== Protein composition of chicken breast muscle from Lueyang silky fowl and White Leghorn [1-428 of 1284] ==

Breast (pectoral) muscle was taken from sex- and age-matched chickens of two breeds: the indigenous Lueyang silky fowl, reported to be more disease-resistant, and the commercial White Leghorn. Proteins were extracted from whole tissue, digested with trypsin and measured by label-free LC-MS/MS. This page pools both breeds to describe what chicken breast muscle contains.

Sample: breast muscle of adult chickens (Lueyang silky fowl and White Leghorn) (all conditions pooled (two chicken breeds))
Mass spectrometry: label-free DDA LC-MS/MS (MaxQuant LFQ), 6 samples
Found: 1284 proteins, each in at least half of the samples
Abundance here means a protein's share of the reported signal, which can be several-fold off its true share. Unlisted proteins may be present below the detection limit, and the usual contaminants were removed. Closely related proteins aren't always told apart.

Uncharacterized protein (MYH1E): 28%; Actin, alpha skeletal muscle (ACTA1): 5%; Uncharacterized protein (A0A3Q2TS15): 4.3%; Tropomyosin alpha-1 chain (TPM1): 3.6%; Glyceraldehyde-3-phosphate dehydrogenase (GAPDH): 3.4%; Connectin (TTN): 3.1%; Creatine kinase M-type (CKM): 2.9%; Myosin light chain 1, skeletal muscle isoform (P02604): 2.9%; Alpha-actinin-2 (ACTN2): 2.1%; Pyruvate kinase PKM (PKM): 2.1%; L-lactate dehydrogenase (LDHA): 2.1%; Myosin regulatory light chain 11 (MYL11): 1.7%; Beta-enolase (ENO3): 1.7%; Triosephosphate isomerase (TPI1): 1.6%; Sarcoplasmic/endoplasmic reticulum calcium ATPase 1 (ATP2A1): 1.5%; Phosphoglycerate kinase (PGK2): 1.5%; Myosin-binding protein C, fast-type (MYBPC2): 1.4%; Phosphoglycerate mutase 1 (PGAM1): 1.4%; Uncharacterized protein (MYH1F): 1.4%; Uncharacterized protein (MYOM2): 1.4%; Nebulin (Q9DEH4): 1.1%; Troponin T, fast skeletal muscle isoforms (TNNT3): 1.1%; Uncharacterized protein (PGM1): 1%; ATP-dependent 6-phosphofructokinase (pfk): 0.91%; Fructose-bisphosphate aldolase (aldolase): 0.78%; Calsequestrin (CASQ2): 0.73%; Glucose-6-phosphate isomerase (GPI): 0.7%; Myosin heavy chain, skeletal muscle, adult (P13538): 0.63%; Uncharacterized protein (MYOM1): 0.61%; 4-alpha-glucanotransferase (AGL): 0.6%.
Troponin I, fast skeletal muscle (TNNI2): 0.53%; Albumin (ALB): 0.5%; Glycerol-3-phosphate dehydrogenase (GPD1): 0.49%; Alpha-1,4 glucan phosphorylase (LOC107049660): 0.47%; Titin (Q07784): 0.45%; Adenylate kinase isoenzyme 1 (AK1): 0.43%; Fructose-bisphosphate aldolase (ALDOC): 0.41%; Alpha-1,4 glucan phosphorylase (RCJMB04_2f16): 0.4%; Uncharacterized protein (MYH15): 0.4%; Troponin C, skeletal muscle (TNNC2): 0.37%; PDZ domain-containing protein (LDB3): 0.36%; Uncharacterized protein (IGFN1): 0.35%; 2-phospho-D-glycerate hydro-lyase (ENO1): 0.34%; PDZ domain-containing protein (PDLIM5): 0.26%; Creatine kinase (CKMT2): 0.26%; Uncharacterized protein (MYBPHL): 0.26%; Connectin/titin (P79757): 0.23%; Uncharacterized protein (A0A3Q2UHZ2): 0.23%; Heat shock protein 70 (HSP70): 0.21%; Uncharacterized protein (A0A3Q3A4C6): 0.19%; CgABP260 (Q90WF0): 0.18%; AMPD1 (A0A860G8M5): 0.17%; Myosin light chain 3, skeletal muscle isoform (P02605): 0.16%; Hemoglobin subunit alpha-A (HBAA): 0.16%; Nebulin (Q9DEG4): 0.16%; Sarcalumenin (SRL): 0.15%; ATP synthase subunit beta (ATP5B): 0.14%; Uncharacterized protein (RYR3): 0.13%; Troponin C, slow skeletal and cardiac muscles (TNNC1): 0.13%; Uncharacterized protein (MYOZ1): 0.12%.
Desmin (DES): 0.11%; Tropomyosin 3 alpha isoform (TPM3): 0.11%; Heat shock cognate 71 kDa protein (HSPA8): 0.11%; Uncharacterized protein (MYH1D): 0.11%; Phosphorylase b kinase regulatory subunit (PHKA1): 0.11%; Hemoglobin subunit beta (HBB): 0.1%; Uncharacterized protein (A0A3Q2U3M8): 0.1%; Chick atrial myosin heavy chain (Q910C5): 0.098%; Heat shock protein HSP 90-alpha (HSP90AA1): 0.095%; Uncharacterized protein (BIN1): 0.094%; Alpha-1,4 glucan phosphorylase (Q9PSQ9): 0.094%; small monomeric GTPase (RCJMB04_11a23): 0.092%; Fructose-bisphosphatase (FBP2): 0.091%; Fructose-bisphosphate aldolase (Q7LZE8): 0.09%; Heat shock 27 kDa protein (HSPB1): 0.088%; Hemoglobin subunit alpha-D (HBAD): 0.087%; Elongation factor 1-alpha (EEF1A2): 0.087%; Malate dehydrogenase (MDH2): 0.084%; PDZ and LIM domain protein 3 (PDLIM3): 0.084%; Alpha-actinin-1 (ACTN1): 0.082%; Vimentin (VIM): 0.081%; Phosphorylase b kinase regulatory subunit (PHKB): 0.079%; J domain-containing protein (RCJMB04_4m5): 0.078%; Collagen alpha-3(VI) chain (COL6A3): 0.077%; Ovotransferrin (P02789): 0.071%; Elongation factor 2 (EEF2): 0.07%; Annexin (ANXA6): 0.07%; Phosphoglycerate mutase (BPGM): 0.068%; Maillard deglycase (DJ-1): 0.068%; Transitional endoplasmic reticulum ATPase (VCP): 0.067%.
F-actin-capping protein subunit alpha (CAPZA2): 0.065%; Aldo_ket_red domain-containing protein (AKR1B1): 0.065%; Skeletal muscle type tropomodulin (skTmod): 0.064%; Malate dehydrogenase, cytoplasmic (MDH1): 0.064%; Tubulin beta chain (TUBB4B): 0.061%; Cofilin-2 (CFL2): 0.06%; Aconitate hydratase, mitochondrial (ACO2): 0.059%; Voltage-dependent anion-selective channel protein 2 (VDAC2): 0.058%; Uncharacterized protein (MYH7B): 0.058%; Reticulon (RTN4): 0.057%; Glycogen [starch] synthase (LOC107050456): 0.057%; Uncharacterized protein (MYOZ3): 0.055%; LIM domain binding 3 (A0A3Q2U481): 0.054%; Uncharacterized protein (PEBP1): 0.054%; Ubiquitin-fold modifier-conjugating enzyme 1 (UFC1): 0.052%; Actin, cytoplasmic 2 (ACTG1): 0.051%; 14-3-3 protein epsilon (YWHAE): 0.051%; Lactoylglutathione lyase (GLO1): 0.051%; Voltage-dependent anion-selective channel protein 1 (VDAC1): 0.049%; Phosphorylase kinase (RCJMB04_20n15): 0.049%; Tubulin alpha chain (TUBA1A): 0.048%; Histone H4 (H4-I): 0.047%; Uncharacterized protein (SMYD1): 0.047%; Uncharacterized protein (A0A3Q3A948): 0.047%; Tropomyosin beta chain (TPM2): 0.045%; Adenylosuccinate synthetase isozyme 1 (ADSSL1): 0.045%; Collagen alpha-2(I) chain (COL1A2): 0.045%; Basement membrane-specific heparan sulfate proteoglycan core protein (HSPG): 0.045%; BTB domain-containing protein (KLHL41): 0.045%; ATP synthase subunit alpha (ATP5A1Z): 0.044%.
Ubiquitin-ribosomal protein eS31 fusion protein (RPS27A): 0.041%; Calmodulin (CALM): 0.041%; Aspartate aminotransferase (GOT2): 0.041%; Uncharacterized protein (A0A3Q3A7W0): 0.04%; Glutathione S-transferase (LOC107050492): 0.04%; F-actin-capping protein subunit beta isoforms 1 and 2 (CAPZB): 0.04%; 14-3-3 protein gamma (YWHAG): 0.038%; F-actin-capping protein subunit alpha-1 (CAPZA1): 0.037%; Uncharacterized protein (TPM4): 0.037%; Hcy-binding domain-containing protein (BHMT2): 0.037%; PRA1 family protein (ARL6IP5): 0.036%; UTP--glucose-1-phosphate uridylyltransferase (RCJMB04_8o6): 0.036%; Aspartate aminotransferase, cytoplasmic (GOT1): 0.036%; Superoxide dismutase (SOD1): 0.035%; Histone H2B (HIST1H2B5L): 0.035%; Coatomer subunit gamma (RCJMB04_3p13): 0.033%; NADH-cytochrome b5 reductase (CYB5R1): 0.032%; Peroxiredoxin-1 (PRDX1): 0.032%; Aldedh domain-containing protein (LOC107057078): 0.032%; Eukaryotic initiation factor 4A-II (EIF4A2): 0.032%; Myosin light chain kinase 2, skeletal/cardiac muscle (MYLK2): 0.032%; Collagen alpha-1(VI) chain (COL6A1): 0.032%; 75 kDa glucose-regulated protein (HSPA9): 0.031%; Nucleoside diphosphate kinase (O57535): 0.031%; Uncharacterized protein (GYG1): 0.031%; Obg-like ATPase 1 (OLA1): 0.03%; Decorin (DCN): 0.03%; Laminin subunit beta-1 (LAMB1): 0.03%; Peroxiredoxin-6 (PRDX6): 0.029%; Leucine zipper protein (PTRF): 0.029%.
Myosin (Q90900): 0.028%; Mitochondrial ubiquinol-cytochrome-c reductase complex core protein i (D0VX31): 0.028%; Protein-L-isoaspartate(D-aspartate) O-methyltransferase (PCMT1): 0.027%; Collagen alpha-2(VI) chain (COL6A2): 0.027%; Histone H2A.Z (H2AFZ): 0.027%; Spectrin alpha chain, non-erythrocytic 1 (SPTAN1): 0.027%; Beta-actin (G4WW42): 0.026%; NAC-A/B domain-containing protein (NACA): 0.026%; Prohibitin 1 (PHB1): 0.025%; Dystrophin (DMD): 0.025%; PDZ domain-containing protein (SYNPO2): 0.025%; Isocitrate dehydrogenase (RCJMB04_7e11): 0.025%; Synemin (Q90662): 0.024%; Rab GDP dissociation inhibitor (O93382): 0.024%; Mimecan (OGN): 0.024%; Uncharacterized protein (NID1): 0.024%; Collagen alpha-1(I) chain (COL1A1): 0.024%; Endoplasmic reticulum chaperone BiP (HSPA5): 0.024%; Lamin-A (LMNA): 0.023%; Peptidyl-prolyl cis-trans isomerase (PPIA): 0.023%; Annexin (ANXA2): 0.023%; Protein disulfide-isomerase A3 (PDIA3): 0.022%; Eukaryotic translation initiation factor 5A-1 (EIF5A1): 0.022%; CBM21 domain-containing protein (PPP1R3A): 0.021%; Dynein light chain (DYNLL2): 0.021%; ADP/ATP translocase (SLC25A4): 0.021%; Carbonic anhydrase 2 (CA2): 0.021%; PIT: 0.021%; SH3 domain-binding glutamic acid-rich-like protein (E1BVU4): 0.021%; AdoHcyase_NAD domain-containing protein (AHCY): 0.021%.
Ig lambda chain C region (P20763): 0.02%; Macro domain-containing protein (OARD1): 0.02%; TIP120 domain-containing protein (CAND2): 0.02%; Uncharacterized protein (LAMC1): 0.02%; 60 kDa heat shock protein, mitochondrial (HSPD1): 0.019%; Peptidase M20 domain-containing protein 2 (PM20D2): 0.019%; Succinate dehydrogenase [ubiquinone] flavoprotein subunit, mitochondrial (SDHA): 0.018%; Ig-like domain-containing protein (A0A3Q2UJK8): 0.018%; Glycerol-3-phosphate phosphatase (PGP): 0.018%; Sodium/potassium-transporting ATPase subunit alpha-2 (ATP1A2): 0.018%; Uncharacterized protein (MYH1A): 0.017%; Glycerol-3-phosphate dehydrogenase (GPD2): 0.017%; Lumican (LUM): 0.017%; Acylphosphatase-2 (ACYP2): 0.017%; Uncharacterized protein (SLC25A12): 0.017%; Uncharacterized protein (MYH1G): 0.017%; Fumarate hydratase, mitochondrial (FH): 0.016%; Glutathione S-transferase 2 (GSTM2): 0.016%; Serine/threonine-protein phosphatase (PPP1CA): 0.016%; Ovoinhibitor (SPINK5): 0.016%; ADP-ribosylarginine hydrolase (ADPRHL): 0.016%; Uncharacterized protein (JPH1): 0.016%; MARVEL domain-containing protein (SYPL2): 0.016%; eIF5-mimic protein 1 (BZW2): 0.016%; LRRNT domain-containing protein (PRELP): 0.016%; Uncharacterized protein (DHRS7C): 0.016%; PDZ domain-containing protein (SYNPO2L): 0.015%; Nicotinamide phosphoribosyltransferase (PBEF1): 0.015%; Cytochrome c oxidase subunit 2 (COX2): 0.015%; Capsid protein p27, alternate cleaved 1 (SE21Q1b): 0.015%.
14 kDa phosphohistidine phosphatase (LOC424401): 0.015%; Myoglobin (MB): 0.015%; Enoyl-CoA hydratase (HADHA): 0.015%; Gelsolin (GSN): 0.015%; ATP synthase subunit d, mitochondrial (ATP5H): 0.015%; Ribose-phosphate diphosphokinase (PRPS1L1): 0.015%; Succinate--CoA ligase (SUCLA2): 0.015%; Tripeptidyl-peptidase 2 (TPP2): 0.014%; VWFA domain-containing protein (CACNA2D1): 0.014%; Nebulin (Q9DEG5): 0.014%; Ig-like domain-containing protein (LOC107051274): 0.014%; Uncharacterized protein (HADH): 0.014%; Oxoglutarate dehydrogenase (succinyl-transferring) (LOC107054982): 0.014%; MSP domain-containing protein (VAPA): 0.014%; Uncharacterized protein (FBN1): 0.014%; Apolipoprotein A-I (APOA1): 0.014%; Cytochrome c (D0VX26): 0.014%; UBC core domain-containing protein (RCJMB04_9n22): 0.014%; Thioredoxin domain-containing protein (PRDX3): 0.014%; MICOS complex subunit MIC60 (IMMT): 0.013%; Histone H2A (H2A-VII): 0.013%; Citrate synthase (CS): 0.013%; Peptidylprolyl isomerase (FKBP12): 0.013%; Muscle-restricted coiled-coil protein (MURC): 0.013%; RNA helicase (DDX3X): 0.013%; Cytochrome c oxidase subunit 4 (COX4I1): 0.013%; Vinculin (VCL): 0.013%; ATP synthase subunit gamma (ATP5C1): 0.013%; Uncharacterized protein (UQCRC2): 0.012%; Isocitrate dehydrogenase (IDH3A): 0.012%.
ATP synthase subunit b (ATP5PB): 0.012%; Dihydrolipoyl dehydrogenase (DLD): 0.012%; NSFL1 cofactor p47 (NSFL1C): 0.012%; CSD domain-containing protein (YBX3): 0.012%; Uncharacterized protein (PITPNB): 0.012%; Tissue transglutaminase (O13265): 0.012%; PACSIN 3 (PACSIN3): 0.012%; Trimeric intracellular cation channel type A (TMEM38A): 0.012%; Carnosine synthase 1 (CARNS1): 0.012%; Calreticulin (Q6EE32): 0.012%; Coiled-coil domain-containing protein 25 (CCDC25): 0.012%; Uncharacterized protein (BAG3): 0.012%; Farnesyl pyrophosphate synthase (FDPS): 0.011%; Uncharacterized protein (A0A3Q3A4Z0): 0.011%; Thioredoxin (TXN): 0.011%; Methyltransf_11 domain-containing protein (LOC107048987): 0.011%; Uncharacterized protein (HNRNPA2B1): 0.011%; SH3 domain-containing protein (LOC107050955): 0.011%; Cytochrome b-c1 complex subunit 7 (UQCRB): 0.011%; Heart fatty acid binding protein (FABP3): 0.011%; Calpain-1 catalytic subunit (P00789): 0.011%; 60S ribosomal protein L12 (RPL12): 0.011%; Cytochrome c (CYC): 0.011%; NIPSNAP domain-containing protein (RCJMB04_21m21): 0.01%; Uncharacterized protein (A0A3Q3AWE6): 0.01%; Cadherin-13 (CDH13): 0.01%; Uncharacterized protein (SPEG): 0.01%; Guanine nucleotide-binding protein beta subunit2-like 1 (GNB2L1): 0.01%; Large ribosomal subunit protein uL10 (RPLP0): 0.01%; 40S ribosomal protein S3a (RPS3A): 0.01%.
Heat shock protein 108 (B5AAV6): 0.01%; Hydroxyacyl-CoA dehydrogenase trifunctional multienzyme complex subunit beta (HADHB): 0.01%; Uncharacterized protein (SNTA1): 0.01%; Phosphate carrier protein, mitochondrial (RCJMB04_4e21): 0.01%; ZnF_CDGSH domain-containing protein (CISD1): 0.01%; Uncharacterized protein (MYH1C): 0.01%; Paraoxonase (PON1): 0.0099%; Proton-translocating NAD(P)(+) transhydrogenase (NNT): 0.0099%; CYTOSOL_AP domain-containing protein (NPEPL1): 0.0099%; Uncharacterized protein (EIF4G1): 0.0099%; LIM zinc-binding domain-containing protein (NRAP): 0.0098%; Low molecular weight phosphotyrosine protein phosphatase (ACP1): 0.0097%; Peptidylprolyl isomerase (FKBP25): 0.0097%; Heat shock protein beta-8 (HSPB8): 0.0096%; Aldo_ket_red domain-containing protein (LOC418170): 0.0096%; Uncharacterized protein (NPEPPS): 0.0096%; Radixin (RDX): 0.0096%; Ferritin heavy chain (FTH): 0.0096%; Ribonuclease inhibitor (RNH1): 0.0096%; Leucyl-tRNA synthetase (LARS): 0.0095%; Uncharacterized protein (ACAT1): 0.0094%; Acyl-CoA-binding protein (DBI): 0.0093%; 26S proteasome non-ATPase regulatory subunit 2 (PSMD2): 0.009%; DJ-1/PfpI domain-containing protein (RCJMB04_2m19): 0.0089%; Succinyl-CoA:3-ketoacid-coenzyme A transferase (RCJMB04_12o19): 0.0089%; Electron transfer flavoprotein subunit alpha (ETFA): 0.0088%; BRO1 domain-containing protein (RCJMB04_20e18): 0.0088%; Uncharacterized protein (POSTN): 0.0086%; Uncharacterized protein (DYNC1H1): 0.0086%; Cytochrome b-c1 complex subunit Rieske, mitochondrial (UQCRFS1): 0.0086%.
Fibrinogen alpha chain (FGA): 0.0085%; Uncharacterized protein (CMYA5): 0.0084%; Ribosomal protein (Q6EE62): 0.0084%; 14-3-3 protein zeta (YWHAZ): 0.0084%; DNA-(apurinic or apyrimidinic site) lyase (RPS3): 0.0083%; Peptidase_M3 domain-containing protein (THOP1): 0.0083%; Pyruvate dehydrogenase E1 component subunit alpha (PDHA2): 0.0081%; Adenylyl cyclase-associated protein (CAP2): 0.0081%; NADH dehydrogenase [ubiquinone] flavoprotein 2, mitochondrial (NDUFV2): 0.008%; Alpha-1-acid glycoprotein (ogchi): 0.008%; ADP-ribosylation factor (RCJMB04_2m6): 0.008%; Large ribosomal subunit protein P1 (RPLP1): 0.008%; SHSP domain-containing protein (HSPB2): 0.008%; UBC core domain-containing protein (RCJMB04_3o20): 0.0079%; Uncharacterized protein (DHRS7B): 0.0079%; Caldesmon (CALD1): 0.0076%; 10-formyltetrahydrofolate dehydrogenase (ALDH1L2): 0.0076%; NADH-ubiquinone oxidoreductase 75 kDa subunit, mitochondrial (NDUFS1): 0.0076%; Uncharacterized protein (DYSF): 0.0075%; Myosin-9 (MYH9): 0.0075%; Gc-globulin (VTDB): 0.0075%; N-acyl-L-amino-acid amidohydrolase (ACY1): 0.0074%; CBM20 domain-containing protein (STBD1): 0.0074%; Complement component 1 Q subcomponent-binding protein, mitochondrial (C1QBP): 0.0074%; Succinate--CoA ligase (SUCLG1): 0.0073%; Small ribosomal subunit protein uS2 (RPSA): 0.0073%; Bleomycin hydrolase (BLMH): 0.0072%; Pyruvate dehydrogenase E1 component subunit beta (PDHB): 0.0072%; Aldedh domain-containing protein (ALDH6A1): 0.0072%; Acetyltransferase component of pyruvate dehydrogenase complex (DLAT): 0.0072%.
Calcium channel voltage-dependent subunit beta 1 (CACNB1): 0.0072%; Uncharacterized protein (NDUFA4): 0.0071%; MSP domain-containing protein (RCJMB04_17k23): 0.0071%; Uncharacterized protein (STIP1): 0.0071%; Tubulin alpha chain (TUBA4A): 0.007%; Uncharacterized protein (ALPK3): 0.007%; Tudor-interacting repair regulator protein (NUDT16L1): 0.007%; Prolyl endopeptidase (PREP): 0.0069%; Protein kinase C inhibitor (chPKCI): 0.0069%; Beta-sarcoglycan (SGCB): 0.0068%; Aldo_ket_red domain-containing protein (AKR7A2): 0.0068%; CCT-beta (CCT2): 0.0067%; Translationally-controlled tumor protein homolog (TPT1): 0.0067%; Ovotransferrin (TF): 0.0066%; ATP synthase peripheral stalk subunit OSCP (ATP5O): 0.0064%; Eukaryotic translation initiation factor 1 (EIF1): 0.0064%; Proteasome subunit alpha type (PSMA5): 0.0064%; Cathepsin D (CTSD): 0.0063%; Adenylosuccinate lyase (ADSL): 0.0063%; 40S ribosomal protein S11 (cRPS11): 0.0063%; WD repeat-containing protein 1 (WDR1): 0.0062%; Uncharacterized protein (PGM2L1): 0.0062%; Uncharacterized protein (LOC426023): 0.0062%; Uncharacterized protein (A2ML4): 0.0062%; S-(hydroxymethyl)glutathione dehydrogenase (RCJMB04_12i19): 0.0062%; Uncharacterized protein (LAMA4): 0.0062%; Hydroxyacylglutathione hydrolase, mitochondrial (HAGH): 0.0062%; Proteasome subunit alpha type (PSMA1): 0.0062%; Uncharacterized protein (MYPN): 0.0061%; Uncharacterized protein (GATD3AL1): 0.0061%.
Carbonic anhydrase (CA3A): 0.006%; Sorting nexin-2 (RCJMB04_3o14): 0.006%; STI1 domain-containing protein (ST13P5): 0.006%; Ubiquitin carboxyl-terminal hydrolase (USP14): 0.006%; Calpain-3 (CAPN3): 0.006%; Eukaryotic translation elongation factor 1 (Q6EE30): 0.0059%; Glutamyl-tRNA synthetase (EPRS): 0.0059%; T-complex protein 1 subunit eta (CCT7): 0.0059%; Glutaminase (GLS2): 0.0059%; CCT-alpha (TCP1): 0.0058%; Hexokinase (HK1): 0.0058%; Mannose-6-phosphate isomerase (MPI): 0.0058%; Uncharacterized protein (EHD3): 0.0058%; S-phase kinase-associated protein 1 (SKP1): 0.0057%; Uncharacterized protein (HNRNPA3): 0.0057%; Uncharacterized protein (ACOT9): 0.0057%; S-formylglutathione hydrolase (ESD): 0.0057%; Serine-threonine kinase receptor-associated protein (STRAP): 0.0057%; Microtubule-associated protein RP/EB family member 1 (MAPRE1): 0.0057%; Ryanodine receptor type 1 (RyR1): 0.0057%; Proteasome subunit alpha type (PSMA3): 0.0056%; T-complex protein 1 subunit gamma (LOC101751456): 0.0056%; Acylphosphatase-1 (ACYP1): 0.0056%; Uncharacterized protein (USMG5): 0.0056%; Large ribosomal subunit protein uL30 (RPL7): 0.0055%; Protein disulfide-isomerase (P4HB): 0.0055%; Protein disulfide-isomerase A6 (PDIA6): 0.0055%; Lysine--tRNA ligase (RCJMB04_9m1): 0.0055%; Cysteine and glycine-rich protein 1 (CSRP1): 0.0054%; HBS1-like protein (HBS1L): 0.0054%.
COP9 signalosome complex subunit 4 (COPS4): 0.0054%; Uncharacterized protein (ARHGDIA): 0.0054%; Small ubiquitin-related modifier 1 (SUMO1): 0.0054%; Uncharacterized protein (ACAD9): 0.0054%; Uncharacterized protein (AAMDC): 0.0054%; Heat shock 70 kDa protein 4 (HSPA4): 0.0053%; Cytochrome c oxidase polypeptide Vb (LOC107049545): 0.0053%; Prohibitin (PHB2): 0.0053%; 26S proteasome regulatory subunit 4 (PSMC1): 0.0053%; Actin, alpha cardiac muscle 1 (ACTC1): 0.0053%; Alpha-actinin-4 (ACTN4): 0.0052%; 3-ketoacyl-CoA thiolase, mitochondrial (RCJMB04_4j7): 0.0052%; COX6C domain-containing protein (COX6C): 0.0052%; Large ribosomal subunit protein uL18 (RPL5): 0.0051%; Uncharacterized protein (CHCHD3): 0.0051%; Alpha-crystallin B chain (CRYAB): 0.0051%; Uncharacterized protein (A0A3Q2U2F9): 0.0051%; Twinfilin-2 (TWF2): 0.0051%; 60S ribosomal protein L11 (RPL11): 0.0051%; Uncharacterized protein (RCJMB04_6n13): 0.0051%; TOG domain-containing protein (GCN1): 0.005%; High mobility group protein B1 (HMGB1): 0.005%; Uncharacterized protein (RAB1B): 0.005%; GTP-binding nuclear protein Ran (RAN): 0.0049%; AAA domain-containing protein (PSMC3): 0.0049%; Aldedh domain-containing protein (ALDH9A1): 0.0049%; Carn_acyltransf domain-containing protein (CRAT): 0.0048%; PPIase cyclophilin-type domain-containing protein (PPID): 0.0048%; Uncharacterized protein (ABCF2): 0.0048%; Eukaryotic translation initiation factor 2 subunit 1 (EIF2S1): 0.0048%.
Uncharacterized protein (EEF1D): 0.0048%; Uncharacterized protein (ANK3): 0.0048%; Calcium/calmodulin-dependent protein kinase (CAMK2D): 0.0048%; Histone H1.01 (P08284): 0.0048%; Uncharacterized protein (FXR1): 0.0047%; Endothelial differentiation-related factor 1 homolog (EDF1): 0.0047%; CMP/dCMP-type deaminase domain-containing protein (APOBEC2): 0.0047%; PCI domain-containing protein (PSMD11): 0.0047%.

Contractile proteins lead the list, and many of them are fast-twitch isoforms (TNNT3, TNNI2, TNNC2, MYBPC2), as is the calcium pump ATP2A1. Glycolytic enzymes such as GAPDH, PKM, LDHA, ENO3, TPI1 and PGAM1 sit near the top, along with glycogen phosphorylase and debranching enzyme, as expected for the white, glycolytic fibres of chicken breast. Many chicken entries carry only generic names like "Uncharacterized protein" because of sparse annotation, and albumin most likely comes from blood retained in the tissue.